Trappc3 (Trafficking protein particle complex subunit 3) in Rattus norvegicus [Q5U1Z2]

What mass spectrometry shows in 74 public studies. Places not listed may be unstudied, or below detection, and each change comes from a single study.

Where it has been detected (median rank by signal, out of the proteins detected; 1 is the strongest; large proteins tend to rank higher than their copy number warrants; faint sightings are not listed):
* oligodendrocyte precursor cells | #670 of 3400 (1 study)
* cerebral cortex | #730 of 3900 (1 study)
* spinal cord | #960 of 5500 (4 studies, 730 to 1800)
* medial prefrontal cortex | #920 of 4500 (1 study)
* nucleus accumbens | #1100 of 5900 (2 studies, 690 to 1500)
* INS-1 832/13 cells | #880 of 3200 (1 study)
* lung | #1100 of 5100 (3 studies, 730 to 1200)
* kidney tubules | #1300 of 5900 (1 study)
* cerebellar white matter | #1200 of 4900 (1 study)
* testis | #910 of 3000 (4 studies, 690 to 1100)
* cerebellum molecular layer | #1200 of 5100 (1 study)
* spleen | #870 of 2600 (1 study)
* NR8383 cells | #1000 of 3600 (2 studies, 710 to 1400)
* cardiomyocytes | #1100 of 4000 (1 study)
* PC12 cells | #1100 of 3600 (3 studies, 1100 to 2000)
* kidney | #1100 of 4000 (6 studies, 1000 to 1300)
* glomerulus | #1400 of 6200 (1 study)
* frontal cortex | #1600 of 5800 (2 studies, 640 to 2500)
* heart | #1400 of 4300 (8 studies, middle half 1200 to 1600)
* INS-1E cells | #1700 of 6300 (2 studies)
* prostate | #1300 of 3900 (1 study)
* bone marrow mesenchymal stromal cells | #1900 of 7300 (1 study)
* brain | #1200 of 2800 (7 studies, 740 to 1800)
* liver | #1500 of 3500 (9 studies, middle half 1400 to 2000)
* skeletal muscle | #1200 of 2600 (2 studies, 1100 to 1400)
* cortical neurons | #1400 of 3300 (2 studies, 790 to 2100)
* trigeminal ganglion | #1800 of 4800 (1 study)
* hippocampus | #1800 of 4600 (8 studies, middle half 1300 to 2000)
* medial amygdala | #1900 of 4500 (1 study)
* heart left ventricle | #1700 of 3400 (3 studies, 1100 to 1800)
* neocortex | #1700 of 3300 (1 study)
* heart ventricle | #1400 of 2100 (1 study)
* left ventricle | #2500 of 5400 (1 study)
* lateral septum | #2100 of 3800 (1 study)
* left atrium | #2600 of 5600 (1 study)
* right ventricle | #2600 of 5300 (1 study)
* astrocytes | #2400 of 3700 (1 study)
* RCS cells | #2300 of 3400 (1 study)
* right atrium | #3000 of 5700 (1 study)
* INS-1 cells | #2900 of 5000 (1 study)
* neurointermediate lobe of pituitary | #4100 of 7400 (2 studies, 4000 to 4300)
* cultured neuronal cells | #4000 of 6300 (1 study)
* primitive heart tube | #4400 of 7100 (1 study)
* heart primordium | #4800 of 7200 (1 study)

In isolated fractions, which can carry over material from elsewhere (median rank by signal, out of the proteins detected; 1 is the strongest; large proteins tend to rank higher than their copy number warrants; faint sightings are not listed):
* brain, synaptic vesicles | #130 of 2300 (2 studies, 96 to 160)
* INS-1E cells, cytoplasm | #970 of 6800 (1 study)
* INS-1E cells, membranes | #2300 of 9300 (1 study)
* INS-1E cells, nucleus | #2600 of 9300 (1 study)

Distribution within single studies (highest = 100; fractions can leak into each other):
* brain 100, testis 88, lung 71, heart 50, down to liver 24
* fractions of INS-1E cells: cytoplasm 100, whole 39, membranes 24, nucleus 21

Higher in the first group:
* membrane-enriched fraction of rat L6 myoblast cell line differentiated into myotubes; 3 days of differentiation vs undifferentiated myoblasts: 1.5x (n=3)
* membrane-enriched fraction of rat L6 myoblast cell line differentiated into myotubes; 7-day myotubes vs undifferentiated myoblasts: 1.6x (n=3)
* liver microsomal fraction of adult male Wistar rats; amphetamine (4 mg/kg daily, 10 days) vs saline control: 2x (n=3)

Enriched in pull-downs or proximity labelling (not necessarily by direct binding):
* anti-AKAP2 immunoprecipitations from primary rat cardiac fibroblasts; AKAP2 immunoprecipitation vs control IgG: quantified only in AKAP2 IP (n=3)

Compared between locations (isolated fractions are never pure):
* Rattus norvegicus brain; synaptic vesicle fraction vs synaptosome fraction: 8.9x higher (n=3)
* Rattus norvegicus; brain vs liver: 2.1x higher (n=3)
* femoral bone tissue of rats; defect callus with scaffold vs contralateral bone, diabetic rats, 21 days: 1.4x lower (n=4)
* Rattus norvegicus INS-1E cells; cytoplasm vs total lysate: 1.9x higher (n=3)
* Rattus norvegicus INS-1E cells; membrane fraction vs total lysate: 1.9x lower (n=3)
* Rattus norvegicus INS-1E cells; nucleus vs total lysate: 1.8x lower (n=3)
* Rattus norvegicus; liver vs brain: 4.3x lower (n=8, technical repeats)
* Rattus norvegicus; testis vs liver, both fresh frozen: 2.4x higher (n=4)